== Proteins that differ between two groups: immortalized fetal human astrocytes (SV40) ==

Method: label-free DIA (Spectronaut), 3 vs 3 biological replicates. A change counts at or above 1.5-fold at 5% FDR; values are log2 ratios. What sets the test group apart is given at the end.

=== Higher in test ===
{"gene_name": "GBP1", "accession": "P32455", "protein_name": "Guanylate-binding protein 1", "log2_fold_change": "+3.9"}
{"gene_name": "WARS1", "accession": "P23381", "protein_name": "Tryptophan--tRNA ligase, cytoplasmic", "log2_fold_change": "+3.0"}
{"gene_name": "TAP1", "accession": "Q03518", "protein_name": "Antigen peptide transporter 1", "log2_fold_change": "+2.8"}
{"gene_name": "STAT1", "accession": "P42224", "protein_name": "Signal transducer and activator of transcription 1-alpha/beta", "log2_fold_change": "+2.6"}
{"gene_name": "LAP3", "accession": "P28838", "protein_name": "Cytosol aminopeptidase", "log2_fold_change": "+2.4"}
{"gene_name": "STAT2", "accession": "P52630", "protein_name": "Signal transducer and activator of transcription 2", "log2_fold_change": "+2.2"}
{"gene_name": "SAMHD1", "accession": "Q9Y3Z3", "protein_name": "Deoxynucleoside triphosphate triphosphohydrolase SAMHD1", "log2_fold_change": "+2.1"}
{"gene_name": "ICAM1", "accession": "P05362", "protein_name": "Intercellular adhesion molecule 1", "log2_fold_change": "+2.0"}
{"gene_name": "TAPBP", "accession": "O15533", "protein_name": "Tapasin", "log2_fold_change": "+1.9"}
{"gene_name": "HLA-C", "accession": "P10321", "protein_name": "HLA class I histocompatibility antigen, C alpha chain", "log2_fold_change": "+1.8"}
{"gene_name": "LGALS3BP", "accession": "Q08380", "protein_name": "Galectin-3-binding protein", "log2_fold_change": "+1.6"}
{"gene_name": "HLA-B", "accession": "P01889", "protein_name": "HLA class I histocompatibility antigen, B alpha chain", "log2_fold_change": "+1.6"}
{"gene_name": "DTX3L", "accession": "Q8TDB6", "protein_name": "E3 ubiquitin-protein ligase DTX3L", "log2_fold_change": "+1.4"}
{"gene_name": "SOD2", "accession": "P04179", "protein_name": "Superoxide dismutase [Mn], mitochondrial", "log2_fold_change": "+1.4"}
{"gene_name": "RPL35", "accession": "P42766", "protein_name": "Large ribosomal subunit protein uL29", "log2_fold_change": "+1.3"}
{"gene_name": "HLA-A", "accession": "P04439", "protein_name": "HLA class I histocompatibility antigen, A alpha chain", "log2_fold_change": "+1.3"}
{"gene_name": "PML", "accession": "P29590", "protein_name": "Protein PML", "log2_fold_change": "+1.2"}
{"gene_name": "PSMB8", "accession": "P28062", "protein_name": "Proteasome subunit beta type-8", "log2_fold_change": "+1.1"}
{"gene_name": "RPL24", "accession": "P83731", "protein_name": "Large ribosomal subunit protein eL24", "log2_fold_change": "+1.1"}
{"gene_name": "ISG15", "accession": "P05161", "protein_name": "Ubiquitin-like protein ISG15", "log2_fold_change": "+1.0"}
{"gene_name": "RPS6", "accession": "P62753", "protein_name": "Small ribosomal subunit protein eS6", "log2_fold_change": "+1.0"}
{"gene_name": "RPL15", "accession": "P61313", "protein_name": "Large ribosomal subunit protein eL15", "log2_fold_change": "+1.0"}
{"gene_name": "TGM2", "accession": "P21980", "protein_name": "Protein-glutamine gamma-glutamyltransferase 2", "log2_fold_change": "+1.0"}
{"gene_name": "RPL13", "accession": "P26373", "protein_name": "Large ribosomal subunit protein eL13", "log2_fold_change": "+0.9"}
{"gene_name": "IFI16", "accession": "Q16666", "protein_name": "Gamma-interferon-inducible protein 16", "log2_fold_change": "+0.9"}
{"gene_name": "GSTK1", "accession": "Q9Y2Q3", "protein_name": "Glutathione S-transferase kappa 1", "log2_fold_change": "+0.9"}
{"gene_name": "ERAP2", "accession": "Q6P179", "protein_name": "Endoplasmic reticulum aminopeptidase 2", "log2_fold_change": "+0.9"}
{"gene_name": "RPL23A", "accession": "P62750", "protein_name": "Large ribosomal subunit protein uL23", "log2_fold_change": "+0.9"}
{"gene_name": "RPL18", "accession": "Q07020", "protein_name": "Large ribosomal subunit protein eL18", "log2_fold_change": "+0.8"}
{"gene_name": "H1-10", "accession": "Q92522", "protein_name": "Histone H1.10", "log2_fold_change": "+0.8"}
{"gene_name": "STAT3", "accession": "P40763", "protein_name": "Signal transducer and activator of transcription 3", "log2_fold_change": "+0.8"}
{"gene_name": "NNMT", "accession": "P40261", "protein_name": "Nicotinamide N-methyltransferase", "log2_fold_change": "+0.8"}
{"gene_name": "MVP", "accession": "Q14764", "protein_name": "Major vault protein", "log2_fold_change": "+0.8"}
{"gene_name": "COMT", "accession": "P21964", "protein_name": "Catechol O-methyltransferase", "log2_fold_change": "+0.8"}
{"gene_name": "RPL34", "accession": "P49207", "protein_name": "Large ribosomal subunit protein eL34", "log2_fold_change": "+0.8"}
{"gene_name": "NAMPT", "accession": "P43490", "protein_name": "Nicotinamide phosphoribosyltransferase", "log2_fold_change": "+0.8"}
{"gene_name": "TRIM25", "accession": "Q14258", "protein_name": "E3 ubiquitin/ISG15 ligase TRIM25", "log2_fold_change": "+0.7"}
{"gene_name": "PSME2", "accession": "Q9UL46", "protein_name": "Proteasome activator complex subunit 2", "log2_fold_change": "+0.7"}
{"gene_name": "HMGCS1", "accession": "Q01581", "protein_name": "Hydroxymethylglutaryl-CoA synthase, cytoplasmic", "log2_fold_change": "+0.7"}
{"gene_name": "RPL32", "accession": "P62910", "protein_name": "Large ribosomal subunit protein eL32", "log2_fold_change": "+0.7"}
{"gene_name": "SNTB2", "accession": "Q13425", "protein_name": "Beta-2-syntrophin", "log2_fold_change": "+0.7"}
{"gene_name": "GCLM", "accession": "P48507", "protein_name": "Glutamate--cysteine ligase regulatory subunit", "log2_fold_change": "+0.7"}
{"gene_name": "PSME1", "accession": "Q06323", "protein_name": "Proteasome activator complex subunit 1", "log2_fold_change": "+0.6"}

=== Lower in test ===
{"gene_name": "CPD", "protein_id": "O75976", "description": "Carboxypeptidase D", "log2_fold_change": -0.8}

The comparison: interferon-gamma vs untreated. Immortalized human fetal astrocytes (SV40-transformed) were exposed for 24 h to interferon-gamma (0.5 U/µl) in serum-free medium and compared with cells kept in medium alone. Interferon-gamma signals through the JAK–STAT1 pathway to switch on genes for antigen presentation and antimicrobial defence. It served as a pro-inflammatory reference in a study of cerebrospinal fluid microvesicles from sleeping sickness patients.

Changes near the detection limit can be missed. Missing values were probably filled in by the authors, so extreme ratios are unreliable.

Most rising proteins are textbook interferon-gamma targets, led by guanylate-binding protein 1, tryptophan-tRNA ligase, TAP1 and STAT1. They include the MHC class I antigen-presentation pathway (HLA-A, -B, -C, tapasin, PSMB8, ERAP2) and ICAM1. Several ribosomal proteins also increase modestly.